## Macaca mulatta ARF6 – ADP-ribosylation factor 6

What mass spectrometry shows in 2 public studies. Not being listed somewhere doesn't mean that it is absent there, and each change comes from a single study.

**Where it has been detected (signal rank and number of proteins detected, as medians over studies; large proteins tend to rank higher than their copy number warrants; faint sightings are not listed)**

skeletal muscle; rank 500 of 2000 (1 study)
lung; rank 1100 of 6200 (1 study)
liver; rank 1300 of 4900 (1 study)
pancreas; rank 1400 of 5300 (1 study)
adrenal gland; rank 1700 of 7100 (1 study)
stomach; rank 1600 of 6600 (1 study)
skin of back; rank 1500 of 5300 (1 study)
cecum; rank 1700 of 6500 (1 study)
kidney; rank 1800 of 5900 (1 study)
supramarginal gyrus; rank 1900 of 6200 (1 study)
fallopian tube; rank 1900 of 6400 (1 study)
duodenum; rank 1900 of 5900 (1 study)
spleen; rank 2000 of 6400 (1 study)
seminal plasma; rank 1100 of 1600 (1 study)
frontal pole; rank 2000 of 6000 (1 study)
hippocampus; rank 2000 of 5800 (1 study)
thymus; rank 2300 of 6800 (1 study)
ileocecum; rank 2200 of 5300 (1 study)
superior temporal gyrus; rank 2400 of 6000 (1 study)
thyroid gland; rank 2200 of 5000 (1 study)
facial skin; rank 1900 of 3400 (1 study)
uterus; rank 2200 of 4800 (1 study)
femoral vein; rank 1900 of 3300 (1 study)
femoral artery; rank 2000 of 3500 (1 study)
hypothalamus; rank 2600 of 6100 (1 study)
pituitary gland; rank 2900 of 7200 (1 study)
carotid artery; rank 2500 of 4500 (1 study)
aortic arch; rank 3300 of 4800 (1 study)